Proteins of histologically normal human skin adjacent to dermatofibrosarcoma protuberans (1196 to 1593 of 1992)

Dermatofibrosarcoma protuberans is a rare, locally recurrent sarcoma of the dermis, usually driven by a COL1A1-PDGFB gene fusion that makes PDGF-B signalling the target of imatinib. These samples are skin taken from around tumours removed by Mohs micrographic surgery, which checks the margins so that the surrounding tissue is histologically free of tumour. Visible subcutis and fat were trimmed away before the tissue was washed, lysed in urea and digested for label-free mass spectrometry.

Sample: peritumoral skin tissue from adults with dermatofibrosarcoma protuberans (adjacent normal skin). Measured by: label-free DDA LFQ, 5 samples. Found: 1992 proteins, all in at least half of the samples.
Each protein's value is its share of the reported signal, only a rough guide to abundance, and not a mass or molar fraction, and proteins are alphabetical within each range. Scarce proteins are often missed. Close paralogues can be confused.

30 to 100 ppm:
* ACOX1 – Peroxisomal acyl-coenzyme A oxidase 1
* CDC37 – Hsp90 co-chaperone Cdc37
* COPS4 – COP9 signalosome complex subunit 4
* CORO1A – Coronin-1A
* CRK – Adapter molecule crk
* CRYL1 – Lambda-crystallin homolog
* DAG1 – Dystroglycan 1
* DIAPH1 – Protein diaphanous homolog 1
* EGFR – Epidermal growth factor receptor
* EML2 – Echinoderm microtubule-associated protein-like 2
* ERGIC1 – Endoplasmic reticulum-Golgi intermediate compartment protein 1
* GART – Trifunctional purine biosynthetic protein adenosine-3
* GFUS – GDP-L-fucose synthase
* GLIPR2 – Golgi-associated plant pathogenesis-related protein 1
* HEBP1 – Heme-binding protein 1
* HLA-DRB1 – HLA class II histocompatibility antigen, DRB1 beta chain
* HSPA12B – Heat shock 70 kDa protein 12B
* IFI16 – Gamma-interferon-inducible protein 16
* MTAP – S-methyl-5'-thioadenosine phosphorylase
* NT5C – 5'(3')-deoxyribonucleotidase, cytosolic type
* NUDT21 – Cleavage and polyadenylation specificity factor subunit 5
* OMD – Osteomodulin
* PAFAH1B3 – Platelet-activating factor acetylhydrolase IB subunit alpha1
* PLIN1 – Perilipin-1
* PLTP – Phospholipid transfer protein
* PSMA3 – Proteasome subunit alpha type-3
* PSMD13 – 26S proteasome non-ATPase regulatory subunit 13
* RNASET2 – Ribonuclease T2
* SCRN1 – Secernin-1
* SGSH – N-sulphoglucosamine sulphohydrolase
* SNRPA1 – U2 small nuclear ribonucleoprotein A'
* SNTB2 – Beta-2-syntrophin
* SRP14 – Signal recognition particle 14 kDa protein
* TACC2 – Transforming acidic coiled-coil-containing protein 2
* TMED9 – Transmembrane emp24 domain-containing protein 9
* TSNAX – Translin-associated protein X
* UBQLN2 – Ubiquilin-2
* VDAC3 – Non-selective voltage-gated ion channel VDAC3

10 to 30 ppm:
* ABCE1 – ATP-binding cassette sub-family E member 1
* ABLIM1 – Actin-binding LIM protein 1
* ACAA1 – 3-ketoacyl-CoA thiolase, peroxisomal
* ACAD9 – Complex I assembly factor ACAD9, mitochondrial
* ACADS – Short-chain specific acyl-CoA dehydrogenase, mitochondrial
* ACIN1 – Apoptotic chromatin condensation inducer in the nucleus
* ACP1 – Low molecular weight phosphotyrosine protein phosphatase
* ACSF2 – Medium-chain acyl-CoA ligase ACSF2, mitochondrial
* ACSS2 – Acetyl-coenzyme A synthetase, cytoplasmic
* ACTR1B – Beta-centractin
* ADPRS – ADP-ribosylhydrolase ARH3
* ADSL – Adenylosuccinate lyase
* AHSA1 – Activator of 90 kDa heat shock protein ATPase homolog 1
* AIP – AH receptor-interacting protein
* AK4 – Adenylate kinase 4, mitochondrial
* ALCAM – CD166 antigen
* ALDH18A1 – Delta-1-pyrroline-5-carboxylate synthase
* ALDH1L1 – Cytosolic 10-formyltetrahydrofolate dehydrogenase
* ALDH4A1 – Delta-1-pyrroline-5-carboxylate dehydrogenase, mitochondrial
* ALYREF – THO complex subunit 4
* ANKFY1 – Rabankyrin-5
* ANP32B – Acidic leucine-rich nuclear phosphoprotein 32 family member B
* AP1G1 – AP-1 complex subunit gamma-1
* AP1M1 – AP-1 complex subunit mu-1
* AP3D1 – AP-3 complex subunit delta-1
* AP3M1 – AP-3 complex subunit mu-1
* APOL1 – Apolipoprotein L1
* APPL1 – DCC-interacting protein 13-alpha
* APPL2 – DCC-interacting protein 13-beta
* ARFIP1 – Arfaptin-1
* ARMT1 – Damage-control phosphatase ARMT1
* ARPC3 – Actin-related protein 2/3 complex subunit 3
* ASL – Argininosuccinate lyase
* ATP5MF – ATP synthase F(0) complex subunit f, mitochondrial
* ATP5PF – ATP synthase peripheral stalk subunit F6, mitochondrial
* BAG3 – BAG family molecular chaperone regulator 3
* BCAM – Basal cell adhesion molecule
* BDH2 – Dehydrogenase/reductase SDR family member 6
* BTF3L4 – Transcription factor BTF3 homolog 4
* BZW1 – eIF5-mimic protein 2
* C7 – Complement component C7
* CAPNS2 – Calpain small subunit 2
* CASP1 – Caspase-1
* CAVIN2 – Caveolae-associated protein 2
* CBX5 – Chromobox protein homolog 5
* CCDC47 – PAT complex subunit CCDC47
* CD248 – Endosialin
* CD2AP – CD2-associated protein
* CDA – Cytidine deaminase
* CKAP5 – Cytoskeleton-associated protein 5
* CLIC2 – Chloride intracellular channel protein 2
* CLINT1 – Clathrin interactor 1
* CLIP1 – CAP-Gly domain-containing linker protein 1
* CMBL – Carboxymethylenebutenolidase homolog
* CNPY2 – DUF3456 domain-containing protein
* COL6A5 – Collagen alpha-5(VI) chain
* COPS2 – COP9 signalosome complex subunit 2
* COPS8 – COP9 signalosome complex subunit 8
* CORO7 – Coronin-7
* COX6A1 – Cytochrome c oxidase subunit 6A1, mitochondrial
* CPB2 – Carboxypeptidase B2
* CPPED1 – Serine/threonine-protein phosphatase CPPED1
* CPQ – Carboxypeptidase Q
* CPVL – Probable serine carboxypeptidase CPVL
* CRAT – Carnitine O-acetyltransferase
* CRKL – Crk-like protein
* CSNK2A2 – Casein kinase II subunit alpha'
* CTBP1 – C-terminal-binding protein 1
* CYB5A – Cytochrome b5
* CYB5R2 – NADH-cytochrome b5 reductase 2
* DAB2 – Disabled homolog 2
* DCPS – m7GpppX diphosphatase
* DDRGK1 – DDRGK domain-containing protein 1
* DDX5 – Probable ATP-dependent RNA helicase DDX5
* DGLUCY – D-glutamate cyclase, mitochondrial
* DHRS1 – Dehydrogenase/reductase SDR family member 1
* DHRS7 – Dehydrogenase/reductase SDR family member 7
* DIABLO – Diablo IAP-binding mitochondrial protein
* DKC1 – H/ACA ribonucleoprotein complex subunit DKC1
* DLG1 – Disks large homolog 1
* DNAJA2 – DnaJ homolog subfamily A member 2
* ECHDC1 – Ethylmalonyl-CoA decarboxylase
* ECI2 – Enoyl-CoA delta isomerase 2
* ECM2 – Extracellular matrix protein 2
* EFEMP2 – EGF-containing fibulin-like extracellular matrix protein 2
* EIF1/EIF1B – Eukaryotic translation initiation factor 1
* EIF2S2 – Eukaryotic translation initiation factor 2 subunit 2
* EIF3G – Eukaryotic translation initiation factor 3 subunit G
* EIF4G2 – Eukaryotic translation initiation factor 4 gamma 2
* EIF5 – Eukaryotic translation initiation factor 5
* EIF5B – Eukaryotic translation initiation factor 5B
* EIF6 – Eukaryotic translation initiation factor 6
* EMD – Emerin
* EML4 – Echinoderm microtubule-associated protein-like 4
* EPHX2 – Bifunctional epoxide hydrolase 2
* EPS15 – Epidermal growth factor receptor substrate 15
* ERAP2 – Endoplasmic reticulum aminopeptidase 2
* ERH – Enhancer of rudimentary homolog
* ETF1 – Eukaryotic peptide chain release factor subunit 1
* ETFDH – Electron transfer flavoprotein-ubiquinone oxidoreductase, mitochondrial
* F12 – Coagulation factor XII
* FABP7 – Fatty acid-binding protein, brain
* FAH – Fumarylacetoacetase
* FAHD1 – Oxaloacetate tautomerase FAHD1, mitochondrial
* FAM98B – Protein FAM98B
* FARSB – Phenylalanine--tRNA ligase beta subunit
* FBL – rRNA 2'-O-methyltransferase fibrillarin
* FCGRT – IgG receptor FcRn large subunit p51
* FDFT1 – Squalene synthase
* FERMT3 – Fermitin family homolog 3
* FKBP3 – Peptidyl-prolyl cis-trans isomerase FKBP3
* FLOT1 – Flotillin-1
* FLOT2 – Flotillin-2
* FOLR2 – Folate receptor beta
* GALM – Galactose mutarotase
* GCLC – Glutamate--cysteine ligase catalytic subunit
* GGCT – Gamma-glutamylcyclotransferase
* GJA1 – Gap junction alpha-1 protein
* GLA – Alpha-galactosidase A
* GLRX – Glutaredoxin-1
* GLRX3 – Glutaredoxin-3
* GLS – Glutaminase kidney isoform, mitochondrial
* GMFB – Glia maturation factor beta
* GMPS – GMP synthase [glutamine-hydrolyzing]
* GNB4 – Guanine nucleotide-binding protein subunit beta-4
* GNS – N-acetylglucosamine-6-sulfatase
* GSTM5 – Glutathione S-transferase Mu 5
* GTF2I – General transcription factor II-I
* HARS1 – Histidine--tRNA ligase, cytoplasmic
* HBG1 – Hemoglobin subunit gamma-1
* HDAC2 – Histone deacetylase 2
* HM13 – Signal peptide peptidase
* HNMT – Histamine N-methyltransferase
* HSD17B11 – Estradiol 17-beta-dehydrogenase 11
* HSD17B12 – Very-long-chain 3-oxoacyl-CoA reductase
* IARS1 – Isoleucine--tRNA ligase, cytoplasmic
* IDE – Insulin-degrading enzyme
* IGHV1-46 – Immunoglobulin heavy variable 1-46
* IGHV3-30-5/IGHV3-30/IGHV3-23 – Immunoglobulin heavy variable 3-30-5
* IGLV6-57 – Immunoglobulin lambda variable 6-57
* IL1RN – Interleukin-1 receptor antagonist protein
* IPO7 – Importin-7
* ISYNA1 – Inositol-3-phosphate synthase 1
* ITGA2 – Integrin alpha-2
* ITGA5 – Integrin alpha-5
* ITGB2 – Integrin beta-2
* ITIH5 – Inter-alpha-trypsin inhibitor heavy chain H5
* ITPA – Inosine triphosphate pyrophosphatase
* KANK2 – KN motif and ankyrin repeat domain-containing protein 2
* KDSR – 3-ketodihydrosphingosine reductase
* KLC1 – Kinesin light chain 1
* L1CAM – Neural cell adhesion molecule L1
* LAMTOR1 – Ragulator complex protein LAMTOR1
* LARS1 – Leucine--tRNA ligase, cytoplasmic
* LGALSL – Galectin-related protein
* LGMN – Legumain
* LMOD1 – Leiomodin-1
* LNPEP – Leucyl-cystinyl aminopeptidase
* LSM2 – U6 snRNA-associated Sm-like protein LSm2
* LSP1 – Lymphocyte-specific protein 1
* LTBP1 – Latent-transforming growth factor beta-binding protein 1
* LYPLA2 – Acyl-protein thioesterase 2
* LYPLAL1 – Lysophospholipase-like protein 1
* LZIC – Protein LZIC
* MACF1 – Microtubule-actin cross-linking factor 1, isoforms 1/2/3/5
* MAOA – Amine oxidase [flavin-containing] A
* MAP2K2 – Dual specificity mitogen-activated protein kinase kinase 2
* MAPK14 – Mitogen-activated protein kinase 14
* MAT2B – Methionine adenosyltransferase 2 subunit beta
* MATN2 – Matrilin-2
* MCTS1/MCTS2 – Malignant T-cell-amplified sequence 1
* ME1 – NADP-dependent malic enzyme
* MGLL – Monoglyceride lipase
* MGST3 – Glutathione S-transferase 3, mitochondrial
* MPI – Mannose-6-phosphate isomerase
* MRC1 – Macrophage mannose receptor 1
* MRE11 – Double-strand break repair protein MRE11
* MVD – Diphosphomevalonate decarboxylase
* MYDGF – Myeloid-derived growth factor
* MYG1 – MYG1 exonuclease
* MYO18A – Unconventional myosin-XVIIIa
* NASP – Nuclear autoantigenic sperm protein
* NAXE – NAD(P)H-hydrate epimerase
* NCSTN – Nicastrin
* NDUFA13 – NADH dehydrogenase [ubiquinone] 1 alpha subcomplex subunit 13
* NDUFA5 – NADH dehydrogenase [ubiquinone] 1 alpha subcomplex subunit 5
* NDUFS2 – NADH dehydrogenase [ubiquinone] iron-sulfur protein 2, mitochondrial
* NENF – Neudesin
* NFKB1 – Nuclear factor NF-kappa-B p105 subunit
* NIT2 – Omega-amidase NIT2
* NOMO3/NOMO2/NOMO1 – BOS complex subunit NOMO3
* NPLOC4 – Nuclear protein localization protein 4 homolog
* NQO1 – NAD(P)H dehydrogenase [quinone] 1
* NRAS – GTPase NRas
* NRBP1 – Nuclear receptor-binding protein
* NRP1 – Neuropilin-1
* NSDHL – Sterol-4-alpha-carboxylate 3-dehydrogenase, decarboxylating
* NSF – Vesicle-fusing ATPase
* NSFL1C – NSFL1 cofactor p47
* NT5C2 – Cytosolic purine 5'-nucleotidase
* NUDC – Nuclear migration protein nudC
* NUP62 – Nuclear pore glycoprotein p62
* OAT – Ornithine aminotransferase, mitochondrial
* OPA1 – Dynamin-like GTPase OPA1, mitochondrial
* OPTN – Optineurin
* OSBP – Oxysterol-binding protein 1
* OSTF1 – Osteoclast-stimulating factor 1
* OXSR1 – Serine/threonine-protein kinase OSR1
* P3H1 – Prolyl 3-hydroxylase 1
* P4HA1 – Prolyl 4-hydroxylase subunit alpha-1
* P4HA2 – Prolyl 4-hydroxylase subunit alpha-2
* PACSIN2 – Protein kinase C and casein kinase substrate in neurons protein 2
* PAK2 – Serine/threonine-protein kinase PAK 2
* PALM – Paralemmin-1
* PCNA – Proliferating cell nuclear antigen
* PCYT2 – Ethanolamine-phosphate cytidylyltransferase
* PDGFRL – Platelet-derived growth factor receptor-like protein
* PDHA1 – Pyruvate dehydrogenase E1 component subunit alpha, somatic form, mitochondrial
* PDLIM2 – PDZ and LIM domain protein 2
* PDLIM4 – PDZ and LIM domain protein 4
* PDLIM5 – PDZ and LIM domain protein 5
* PDS5B – Sister chromatid cohesion protein PDS5 homolog B
* PECAM1 – Platelet endothelial cell adhesion molecule
* PFDN5 – Prefoldin subunit 5
* PIR – Pirin
* PITHD1 – PITH domain-containing protein 1
* PITPNA – Phosphatidylinositol transfer protein alpha isoform
* PITPNB – Phosphatidylinositol transfer protein beta isoform
* PITRM1 – Presequence protease, mitochondrial
* PLIN2 – Perilipin-2
* PLOD1 – Procollagen-lysine,2-oxoglutarate 5-dioxygenase 1
* PLVAP – Plasmalemma vesicle-associated protein
* PLXDC2 – Plexin domain-containing protein 2
* PMPCA – Mitochondrial-processing peptidase subunit alpha
* POR – NADPH--cytochrome P450 reductase
* PPM1F – Protein phosphatase 1F
* PPP3R1 – Calcineurin subunit B type 1
* PRCP – Lysosomal Pro-X carboxypeptidase
* PRKAG1 – 5'-AMP-activated protein kinase subunit gamma-1
* PRKRA – Interferon-inducible double-stranded RNA-dependent protein kinase activator A
* PRMT1 – Protein arginine N-methyltransferase 1
* PRPF19 – Pre-mRNA-processing factor 19
* PSMB6 – Proteasome subunit beta type-6
* PSMB8 – Proteasome subunit beta type-8
* PSMD12 – 26S proteasome non-ATPase regulatory subunit 12
* PSMD3 – 26S proteasome non-ATPase regulatory subunit 3
* PSMD6 – 26S proteasome non-ATPase regulatory subunit 6
* PSMD8 – 26S proteasome non-ATPase regulatory subunit 8
* PTGES3 – Prostaglandin E synthase 3
* PTGFRN – Prostaglandin F2 receptor negative regulator
* PTPN11 – Tyrosine-protein phosphatase non-receptor type 11
* PUF60 – Poly(U)-binding-splicing factor PUF60
* QNG1 – Queuosine 5'-phosphate N-glycosylase/hydrolase
* QSOX1 – Sulfhydryl oxidase 1
* RAD50 – DNA repair protein RAD50
* RAP1GDS1 – Rap1 GTPase-GDP dissociation stimulator 1
* RAP2B – Ras-related protein Rap-2b
* RBMXL1 – RNA binding motif protein, X-linked-like-1
* RBP1 – Retinol-binding protein 1
* RECQL – ATP-dependent DNA helicase Q1
* RHOG – Rho-related GTP-binding protein RhoG
* RMDN3 – Regulator of microtubule dynamics protein 3
* RPE – Ribulose-phosphate 3-epimerase
* RPL11 – Large ribosomal subunit protein uL5
* RPL24 – Large ribosomal subunit protein eL24
* RPL7A – Large ribosomal subunit protein eL8
* RPS28 – Small ribosomal subunit protein eS28
* RPS6 – Small ribosomal subunit protein eS6
* RPS6KA3 – Ribosomal protein S6 kinase alpha-3
* RUVBL2 – RuvB-like 2
* SAFB – Scaffold attachment factor B1
* SBDS – Ribosome maturation protein SBDS
* SCARA5 – Scavenger receptor class A member 5
* SCRN2 – Secernin-2
* SEC24C – Protein transport protein Sec24C
* SELENOM – Selenoprotein M
* SEPHS1 – Selenide, water dikinase 1
* SEPTIN10 – Septin-10
* SERPINB2 – Plasminogen activator inhibitor 2
* SF1 – Splicing factor 1
* SF3A1 – Splicing factor 3A subunit 1
* SF3B2 – Splicing factor 3B subunit 2
* SFRP1 – Secreted frizzled-related protein 1
* SFXN3 – Sideroflexin-3
* SH3GL1 – Endophilin-A2
* SHMT1 – Serine hydroxymethyltransferase, cytosolic
* SHMT2 – Serine hydroxymethyltransferase, mitochondrial
* SKIC8 – Superkiller complex protein 8
* SLC25A12 – Electrogenic aspartate/glutamate antiporter SLC25A12, mitochondrial
* SLC25A24 – Mitochondrial adenyl nucleotide antiporter SLC25A24
* SLC2A1 – Solute carrier family 2, facilitated glucose transporter member 1
* SLC44A2 – Choline transporter-like protein 2
* SMARCC2 – SWI/SNF complex subunit SMARCC2
* SNAPIN – SNARE-associated protein Snapin
* SNCG – Gamma-synuclein
* SNRPD3 – Small nuclear ribonucleoprotein Sm D3
* SNRPE – Small nuclear ribonucleoprotein E
* SNX5 – Sorting nexin-5
* SNX6 – Sorting nexin-6
* SNX9 – Sorting nexin-9
* SORBS1 – Sorbin and SH3 domain-containing protein 1
* SORBS3 – Vinexin
* SPAG9 – C-Jun-amino-terminal kinase-interacting protein 4
* SPCS2 – Signal peptidase complex subunit 2
* SPON1 – Spondin-1
* SPR – Sepiapterin reductase
* SRM – Spermidine synthase
* SRSF6 – Serine/arginine-rich splicing factor 6
* SSBP1 – Single-stranded DNA-binding protein, mitochondrial
* STAB1 – Stabilin-1
* STEAP4 – Metalloreductase STEAP4
* STK24 – Serine/threonine-protein kinase 24
* STOML2 – Stomatin-like protein 2, mitochondrial
* STRAP – Serine-threonine kinase receptor-associated protein
* STX12 – Syntaxin-12
* STX7 – Syntaxin-7
* STXBP2 – Syntaxin-binding protein 2
* STXBP3 – Syntaxin-binding protein 3
* SUGT1 – Protein SGT1 homolog
* SULT1A1/SULT1A2 – Sulfotransferase 1A1
* SUMF2 – Inactive C-alpha-formylglycine-generating enzyme 2
* SYNE2 – Nesprin-2
* TARS1 – Threonine--tRNA ligase 1, cytoplasmic
* TES – Testin
* THBS2 – Thrombospondin-2
* TIMP2 – Metalloproteinase inhibitor 2
* TMED2 – Transmembrane emp24 domain-containing protein 2
* TMED7 – Transmembrane emp24 domain-containing protein 7
* TMT1A – Thiol S-methyltransferase TMT1A
* TMX4 – Thioredoxin-related transmembrane protein 4
* TNPO1 – Transportin-1
* TOM1L2 – TOM1-like protein 2
* TPD52 – Tumor protein D52
* TRAP1 – Heat shock protein 75 kDa, mitochondrial
* TSG101 – Tumor susceptibility gene 101 protein
* TST – Thiosulfate sulfurtransferase
* TTC38 – Tetratricopeptide repeat protein 38
* TUBA1A/TUBA3D/TUBA3C/… – Tubulin alpha-1A chain
* TUBA1C – Tubulin alpha-1C chain
* UBA2 – SUMO-activating enzyme subunit 2
* UBA3 – NEDD8-activating enzyme E1 catalytic subunit
* UBAP2L – Ubiquitin-associated protein 2-like
* UBE2D2/UBE2D3 – Ubiquitin-conjugating enzyme E2 D2
* UBE2K – Ubiquitin-conjugating enzyme E2 K
* UBE4A – Ubiquitin conjugation factor E4 A
* UBQLN1 – Ubiquilin-1
* UCHL3 – Ubiquitin carboxyl-terminal hydrolase isozyme L3
* UFL1 – E3 UFM1-protein ligase 1
* UFSP2 – Ufm1-specific protease 2
* UNC45A – Protein unc-45 homolog A
* UQCRFS1/UQCRFS1P1 – Cytochrome b-c1 complex subunit Rieske, mitochondrial
* UROD – Uroporphyrinogen decarboxylase
* USP7 – Ubiquitin carboxyl-terminal hydrolase 7
* VAMP2 – Vesicle-associated membrane protein 2
* VIT – Vitrin
* XPO7 – Exportin-7
* YARS1 – Tyrosine--tRNA ligase, cytoplasmic
* YBX3/YBX2 – Y-box-binding protein 3
* ZMPSTE24 – CAAX prenyl protease 1 homolog
* ZNF185 – Zinc finger protein 185